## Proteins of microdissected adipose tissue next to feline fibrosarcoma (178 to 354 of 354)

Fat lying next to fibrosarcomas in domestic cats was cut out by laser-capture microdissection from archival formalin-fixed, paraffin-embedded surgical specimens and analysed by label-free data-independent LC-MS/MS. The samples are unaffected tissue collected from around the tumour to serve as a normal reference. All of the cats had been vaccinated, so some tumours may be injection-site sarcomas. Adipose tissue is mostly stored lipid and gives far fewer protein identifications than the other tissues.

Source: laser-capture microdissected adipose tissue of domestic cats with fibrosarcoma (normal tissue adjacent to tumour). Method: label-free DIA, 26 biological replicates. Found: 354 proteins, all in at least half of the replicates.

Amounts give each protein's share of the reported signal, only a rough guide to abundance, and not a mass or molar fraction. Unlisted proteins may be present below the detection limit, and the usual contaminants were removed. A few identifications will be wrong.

LASP1 (LIM and SH3 domain protein 1) [M3X768]: 0.11%, found in 25 of 26; AFM (Afamin) [A0A2I2U1Z3]: 0.11%, found in 18 of 26; ARF3 (ADP ribosylation factor 3) [A0A2I2U8Y1]: 0.11%, found in 19 of 26; FGG (Fibrinogen gamma chain) [A0A5F5XLT1]: 0.11%, found in 22 of 26; TMX3 (Thioredoxin related transmembrane protein 3) [A0A2I2U7B8]: 0.11%, found in 15 of 26; A0A337S8X8 (AHNAK nucleoprotein): 0.11%; COL18A1 (Collagen type XVIII alpha 1 chain) [A0A5F5XC75]: 0.11%; EXOG (Exo/endonuclease G) [M3VZU1]: 0.11%, found in 17 of 26; GOT2 (Aspartate aminotransferase) [M3XE42]: 0.11%, found in 14 of 26.
ETFB (Electron transfer flavoprotein subunit beta) [M3VZA6]: 0.11%, found in 17 of 26; RPL14 (60S ribosomal protein L14) [M3WN06]: 0.1%, found in 21 of 26; FBN1 (Fibrillin 1) [M3WMG2]: 0.1%; SMARCD2 (SWI/SNF related, matrix associated, actin dependent regulator of chromatin, subfamily d, member 2) [A0A337SA99]: 0.1%, found in 23 of 26; COL5A2 (Collagen type V alpha 2 chain) [A0A2I2UD65]: 0.1%; CA2 (Carbonic anhydrase) [A0A5F5XMJ0]: 0.1%, found in 16 of 26; ACTA1 (Actin alpha 1, skeletal muscle) [A0A5F5XWN0]: 0.1%, found in 24 of 26; TMSB10 (Thymosin beta) [A0A337SKB3]: 0.1%, found in 16 of 26; MSN (Moesin) [M3WJI8]: 0.1%.
A0A337SKT0 (EF-hand domain-containing protein): 0.099%, found in 15 of 26; GPX3 (Glutathione peroxidase) [A0A2I2V5E5]: 0.099%, found in 14 of 26; HSPA8 (Heat shock protein family A (Hsp70) member 8) [A0A2I2UZM2]: 0.098%; PNP (Purine nucleoside phosphorylase) [M3W6S5]: 0.097%, found in 24 of 26; HSPE1 (10 kDa heat shock protein, mitochondrial) [A0A337SEI8]: 0.096%, found in 23 of 26; TLN1 (Talin 1) [M3WHI4]: 0.095%; S100A1 (Protein S100) [M3XA34]: 0.094%, found in 15 of 26; HSPD1 (60 kDa heat shock protein, mitochondrial) [M3WXZ4]: 0.094%, found in 23 of 26; GSTZ1 (maleylacetoacetate isomerase) [A0A2I2UUQ5]: 0.093%, found in 16 of 26.
CRIP1 (Cysteine rich protein 1) [M3WNB8]: 0.093%; CLU (Clusterin) [M3WKP2]: 0.092%, found in 25 of 26; M3VU75 (Lipocalin/cytosolic fatty-acid binding domain-containing protein): 0.091%, found in 18 of 26; M3X1J5 (Peroxiredoxin-5): 0.09%, found in 15 of 26; ECHS1 (Enoyl-CoA hydratase, short chain 1) [M3WM59]: 0.089%, found in 18 of 26; MYL6 (Myosin light chain 6) [M3VUV4]: 0.089%, found in 25 of 26; HSP90AB1 (Histidine kinase/HSP90-like ATPase domain-containing protein) [M3WC29]: 0.086%, found in 25 of 26; ALDOA (Fructose-bisphosphate aldolase) [M3WK75]: 0.086%; S100A4 (Protein S100) [M3WK06]: 0.085%, found in 21 of 26.
ATP6V1F (V-type proton ATPase subunit F) [A0A337SJT0]: 0.085%, found in 14 of 26; ITIH5 (Inter-alpha-trypsin inhibitor heavy chain 5) [M3WEM7]: 0.085%, found in 14 of 26; CLTC (Clathrin heavy chain) [M3X4Z2]: 0.084%, found in 24 of 26; CALU (Calumenin) [A0A5F5XF37]: 0.083%, found in 16 of 26; A0A5F5XG49 (Pregnancy zone protein-like): 0.082%, found in 24 of 26; A0A5F5Y6H2 (AHNAK nucleoprotein): 0.082%, found in 24 of 26; ACTN1 (Actinin alpha 1) [A0A5F5XFT2]: 0.082%, found in 23 of 26; H1-4 (H1.4 linker histone, cluster member) [A0A5F5XKM9]: 0.081%; HSPA5 (78 kDa glucose-regulated protein) [M3WFT4]: 0.081%.
THUMPD1 (THUMP domain containing 1) [A0A2I2UWB4]: 0.079%, found in 22 of 26; ACO2 (Aconitate hydratase, mitochondrial) [M3WP87]: 0.079%, found in 19 of 26; TPPP3 (Tubulin polymerization promoting protein family member 3) [M3WB48]: 0.079%, found in 18 of 26; VPS35L (VPS35 endosomal protein-sorting factor-like) [M3W9G7]: 0.079%, found in 25 of 26; GC (Vitamin D-binding protein) [M3W2Z1]: 0.079%; A0A2I2U8P7 (Histone H2B): 0.077%; SEPTIN7 (Septin) [M3X872]: 0.076%, found in 19 of 26; MDH1 (Malate dehydrogenase, cytoplasmic) [Q7YRU4]: 0.076%, found in 21 of 26; ANXA6 (Annexin) [A0A5F5XRH7]: 0.075%, found in 24 of 26.
ARL6IP5 (PRA1 family protein) [A0A2I2UA23]: 0.075%, found in 15 of 26; SERPINC1 (Antithrombin-III) [M3WLL8]: 0.074%, found in 17 of 26; ABHD14B (Abhydrolase domain containing 14B) [A0A337RXE3]: 0.074%, found in 21 of 26; PGD (6-phosphogluconate dehydrogenase, decarboxylating) [M3WKZ2]: 0.074%, found in 18 of 26; PLG (Plasminogen) [M3X3T9]: 0.073%, found in 21 of 26; CFL1 (Cofilin 1) [M3WIJ6]: 0.073%, found in 23 of 26; PRDX2 (Peroxiredoxin 2) [M3VUU2]: 0.072%; CAPZA1 (F-actin-capping protein subunit alpha) [M3WIM3]: 0.071%, found in 20 of 26; GDI2 (Rab GDP dissociation inhibitor) [M3WHB4]: 0.071%, found in 20 of 26.
DLST (Dihydrolipoyllysine-residue succinyltransferase component of 2-oxoglutarate dehydrogenase complex, mitochondrial) [M3W5T1]: 0.07%, found in 17 of 26; PPIA (Peptidyl-prolyl cis-trans isomerase A) [Q8HXS3]: 0.069%, found in 24 of 26; BCAP31 (B cell receptor associated protein 31) [M3W1G2]: 0.068%, found in 23 of 26; IDH1 (Isocitrate dehydrogenase) [M3W1B8]: 0.068%, found in 16 of 26; MARS1 (Methionine--tRNA ligase, cytoplasmic) [M3VXV4]: 0.067%, found in 16 of 26; ETFA (Electron transfer flavoprotein subunit alpha, mitochondrial) [A0A5F5XMG6]: 0.067%, found in 13 of 26; CRP (Pentraxin family member) [A0A5F5XWB9]: 0.066%, found in 21 of 26; EEF1A1 (Elongation factor 1-alpha 1) [Q66RN5]: 0.064%; TPM3 (Tropomyosin 3) [A0A2I2U057]: 0.064%, found in 16 of 26.
ENO1 (phosphopyruvate hydratase) [A0A2I2UTE6]: 0.064%; A0A5F5XFU6 (Uncharacterized protein): 0.063%, found in 21 of 26; LGALS1 (Galectin) [A0A337SEC0]: 0.062%, found in 24 of 26; RPS26 (40S ribosomal protein S26) [M3WJU8]: 0.062%, found in 14 of 26; RPN1 (Dolichyl-diphosphooligosaccharide--protein glycosyltransferase subunit 1) [M3W966]: 0.062%, found in 23 of 26; NUMA1 (Nuclear mitotic apparatus protein 1) [A0A5F5Y212]: 0.062%, found in 23 of 26; A2M (Alpha-2-macroglobulin) [A0A5F5Y1U9]: 0.062%, found in 25 of 26; ASPN (Asporin) [M3WWN6]: 0.061%, found in 13 of 26; RAP1B (small monomeric GTPase) [M3XEM4]: 0.06%, found in 22 of 26.
A0A5F5XKU3 (Ig-like domain-containing protein): 0.059%, found in 16 of 26; PHGDH (D-3-phosphoglycerate dehydrogenase) [A0A5F5XWA6]: 0.059%, found in 17 of 26; FGB (Fibrinogen beta chain) [M3WII3]: 0.059%, found in 22 of 26; PAFAH1B2 (Platelet activating factor acetylhydrolase 1b catalytic subunit 2) [M3XFC9]: 0.058%, found in 18 of 26; TPI1 (Triosephosphate isomerase) [M3X9A1]: 0.057%; DPYSL2 (Dihydropyrimidinase like 2) [A0A2I2UQR1]: 0.056%, found in 19 of 26; RAB10 (RAB10, member RAS onco family) [A0A5F5XH70]: 0.056%, found in 25 of 26; HSP90AA1 (Heat shock protein 90 alpha family class A member 1) [A0A337S6T1]: 0.056%; H1-5 (H1.5 linker histone, cluster member) [M3W584]: 0.056%.
PARK7 (protein deglycase) [M3WYR7]: 0.055%, found in 17 of 26; FGA (Fibrinogen alpha chain) [M3W022]: 0.055%, found in 23 of 26; FLNA (Filamin A) [A0A2I2V3V8]: 0.054%, found in 25 of 26; HSP90B1 (Heat shock protein 90 beta family member 1) [A0A5F5XWD4]: 0.053%; PPIB (Peptidyl-prolyl cis-trans isomerase) [A0A2I2UBH3]: 0.051%, found in 21 of 26; CALD1 (Caldesmon 1) [A0A2I2UX31]: 0.051%, found in 22 of 26; A0A337S8W9 (Ribosomal protein lateral stalk subunit P1): 0.05%, found in 15 of 26; ATP5MF (ATP synthase subunit f, mitochondrial) [A0A2I2UVA9]: 0.05%, found in 14 of 26; POSTN (Periostin) [A0A337RY02]: 0.049%, found in 25 of 26.
P4HB (Protein disulfide-isomerase) [M3XCN6]: 0.049%, found in 25 of 26; FN1 (Fibronectin) [M3WB06]: 0.049%; YWHAZ (Tyrosine 3-monooxygenase/tryptophan 5-monooxygenase activation protein zeta) [M3WVC7]: 0.049%, found in 23 of 26; PHB1 (Prohibitin) [A8WA76]: 0.048%, found in 15 of 26; A0A337S574 (Histone H2A/H2B/H3 domain-containing protein): 0.048%, found in 25 of 26; PFN1 (Profilin) [M3WEL8]: 0.048%; FTL (Ferritin light chain) [Q2MHN1]: 0.047%, found in 18 of 26; TUFM (Elongation factor Tu) [M3VZQ3]: 0.047%, found in 18 of 26; COL5A1 (Collagen type V alpha 1 chain) [A0A337SFM5]: 0.047%, found in 23 of 26.
PRDX6 (Peroxiredoxin-6) [A0A2I2UL25]: 0.047%, found in 19 of 26; ILK (Integrin-linked protein kinase) [M3WMI0]: 0.045%, found in 14 of 26; VCP (Transitional endoplasmic reticulum ATPase) [M3VW05]: 0.044%, found in 22 of 26; USP5 (Ubiquitin carboxyl-terminal hydrolase) [M3W1X0]: 0.044%, found in 16 of 26; DDOST (Dolichyl-diphosphooligosaccharide--protein glycosyltransferase 48 kDa subunit) [M3VVE9]: 0.044%, found in 16 of 26; GSTP1 (glutathione transferase) [A0A5F5XTS9]: 0.041%, found in 24 of 26; IQGAP1 (IQ motif containing GTPase activating protein 1) [A0A2I2UQN3]: 0.04%, found in 20 of 26; RPS25 (40S ribosomal protein S25) [M3VW27]: 0.038%, found in 13 of 26; MYH9 (Myosin heavy chain 9) [M3VW11]: 0.037%, found in 24 of 26.
GAPDH (Glyceraldehyde-3-phosphate dehydrogenase) [A0A0A0MPZ5]: 0.035%; NR1I3 (Apolipoprotein A-II) [M3WN87]: 0.035%, found in 14 of 26; BLMH (Bleomycin hydrolase) [M3W1G9]: 0.035%, found in 15 of 26; IVD (Isovaleryl-CoA dehydrogenase, mitochondrial) [A0A5F5XNS9]: 0.035%, found in 13 of 26; OGDH (oxoglutarate dehydrogenase (succinyl-transferring)) [A0A337SRK5]: 0.035%, found in 15 of 26; H2AC1 (Histone H2A) [M3XB45]: 0.035%; EIF4A1 (ATP-dependent RNA helicase) [A0A5F5XEQ5]: 0.035%, found in 17 of 26; VDAC2 (Voltage dependent anion channel 2) [M3X2J1]: 0.034%, found in 17 of 26; WDR1 (WD repeat domain 1) [M3WEW2]: 0.034%, found in 20 of 26.
EEF2 (Eukaryotic translation elongation factor 2) [M3VVM1]: 0.034%, found in 23 of 26; A0A337RZ59 (Translation elongation factor IF5A C-terminal domain-containing protein): 0.034%, found in 15 of 26; TAGLN2 (Transgelin) [A0A5F5XQX5]: 0.033%, found in 16 of 26; HNRNPK (Heterogeneous nuclear ribonucleoprotein K) [M3WLH7]: 0.032%, found in 22 of 26; GPI (Glucose-6-phosphate isomerase) [A0A337S9I7]: 0.032%, found in 22 of 26; TPM1 (Tropomyosin 1) [A0A337SAN6]: 0.031%; RPS10 (Ribosomal protein S10) [M3WMF9]: 0.031%, found in 15 of 26; ITGA7 (Integrin subunit alpha 7) [M3WJT5]: 0.03%, found in 14 of 26; PYGM (Alpha-1,4 glucan phosphorylase) [M3WGJ7]: 0.03%, found in 14 of 26.
MCAM (Melanoma cell adhesion molecule) [M3VVS0]: 0.03%, found in 13 of 26; PKM (Pyruvate kinase PKM) [P11979]: 0.03%, found in 25 of 26; PDHA1 (Pyruvate dehydrogenase E1 component subunit alpha) [M3WHU7]: 0.029%, found in 17 of 26; EFCAB7 (EF-hand calcium binding domain 7) [A0A5F5XEU8]: 0.029%, found in 14 of 26; TGFBI (Transforming growth factor beta induced) [M3WKJ1]: 0.029%, found in 24 of 26; CP (Ceruloplasmin) [A0A5F5XKC4]: 0.028%, found in 23 of 26; SPR (Sepiapterin reductase) [A0A2I2UR05]: 0.027%, found in 16 of 26; COMMD9 (COMM domain containing 9) [A0A2I2UV05]: 0.026%, found in 13 of 26; GANAB (Glucosidase II alpha subunit) [M3WAD1]: 0.025%, found in 13 of 26.
PGAM2 (Phosphoglycerate mutase) [M3WYZ8]: 0.025%, found in 19 of 26; TXNDC5 (protein disulfide-isomerase) [A0A2I2V2Q8]: 0.025%, found in 18 of 26; PPP1CA (Serine/threonine-protein phosphatase) [M3WSE9]: 0.025%, found in 14 of 26; RPS4X (Small ribosomal subunit protein eS4) [P62705]: 0.023%, found in 14 of 26; RPS3 (40S ribosomal protein S3) [M3WG22]: 0.023%, found in 14 of 26; DYNC1H1 (Dynein cytoplasmic 1 heavy chain 1) [A0A5F5XGM1]: 0.023%, found in 13 of 26; RPL4 (60S ribosomal protein L4) [M3WGN8]: 0.021%, found in 15 of 26; PLEC (Plectin) [A0A337S671]: 0.021%, found in 19 of 26; CANX (Calnexin) [A0A337S2D3]: 0.021%, found in 18 of 26.
LCP1 (Lymphocyte cytosolic protein 1) [A0A2I2U572]: 0.021%, found in 18 of 26; CLIC1 (Chloride intracellular channel protein) [M3WNY6]: 0.02%, found in 15 of 26; ST13 (ST13 Hsp70 interacting protein) [A0A2I2V252]: 0.02%, found in 13 of 26; ARSB (Arylsulfatase B) [A0A5F5XIN3]: 0.02%, found in 15 of 26; RPS18 (40S ribosomal protein S18) [A0A2I2UWM9]: 0.019%, found in 14 of 26; SERPINH1 (Serpin H1) [A0A337S5Y8]: 0.019%, found in 19 of 26; WARS1 (Tryptophan--tRNA ligase, cytoplasmic) [M3WCI7]: 0.019%, found in 25 of 26; NCL (Nucleolin) [M3WVY3]: 0.018%, found in 15 of 26; PGK1 (Phosphoglycerate kinase) [M3WIF4]: 0.018%.
EPB41L2 (Erythrocyte membrane protein band 4.1 like 2) [A0A337S9U6]: 0.018%, found in 14 of 26; COPA (Coatomer subunit alpha) [M3W182]: 0.017%, found in 19 of 26; LDHA (L-lactate dehydrogenase) [A0A337S8L1]: 0.014%; HP1BP3 (Heterochromatin protein 1 binding protein 3) [M3VVF3]: 0.014%, found in 13 of 26; CS (Citrate synthase) [M3WG68]: 0.014%, found in 14 of 26; STIP1 (Stress induced phosphoprotein 1) [A0A337SCL1]: 0.013%, found in 13 of 26; YWHAG (Tyrosine 3-monooxygenase/tryptophan 5-monooxygenase activation protein gamma) [M3VWG1]: 0.013%, found in 22 of 26; TXN (Thioredoxin) [A0A337RU81]: 0.013%, found in 13 of 26; PPP2R1A (Protein phosphatase 2 scaffold subunit Aalpha) [M3W170]: 0.012%, found in 13 of 26.
RPLP2 (60S acidic ribosomal protein P2) [M3W9K1]: 0.011%, found in 17 of 26; RTN4 (Reticulon) [M3X9G5]: 0.0098%, found in 16 of 26; CALR (Calreticulin) [M3VUU7]: 0.0095%, found in 13 of 26; TPM2 (Tropomyosin 2) [M3WH86]: 0.0063%, found in 24 of 26; LARP7 (La-related protein 7) [A0A2I2U160]: 0.0055%, found in 14 of 26; A0A2I2V460 (Trans-golgi network protein 2): 0.0053%, found in 13 of 26.